== Gallus gallus SMARCB1 – SWI/SNF-related matrix-associated actin-dependent regulator of chromatin subfamily B member 1 [Q5ZK40] ==

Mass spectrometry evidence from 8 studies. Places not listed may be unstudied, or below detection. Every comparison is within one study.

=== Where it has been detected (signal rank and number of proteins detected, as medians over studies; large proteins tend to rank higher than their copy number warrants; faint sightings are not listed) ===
* midbrain	#960 of 5800 (1 study)
* chondrogenic micromass culture	#1200 of 5900 (1 study)
* DT40 cells	#1400 of 5100 (2 studies, 1100 to 1800)
* bursa of Fabricius (Gallus gallus with Reticuloendotheliosis virus)	#2000 of 5600 (1 study)
* brain	#2300 of 6300 (1 study)
* liver	#2900 of 5300 (1 study)

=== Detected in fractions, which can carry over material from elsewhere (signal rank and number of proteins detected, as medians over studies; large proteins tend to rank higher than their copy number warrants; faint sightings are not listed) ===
* DT40 cells, chromatin	#610 of 4200 (1 study)

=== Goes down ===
* day 15 vs day 1 of chondrogenic culture [chondrogenic micromass cultures from chicken embryonic limb bud chondroprogenitor cells]: 5.6× (n=3)
* day 6 vs day 1 of chondrogenic culture [chondrogenic micromass cultures from chicken embryonic limb bud chondroprogenitor cells]: 3.1× (n=3)

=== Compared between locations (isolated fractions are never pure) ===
* migrasomes (collagen) vs cell body [Gallus gallus embryo cells]: 2× lower (n=3)
* migrasomes (trypsin) vs cell body [Gallus gallus embryo cells]: 1.7× lower (n=2)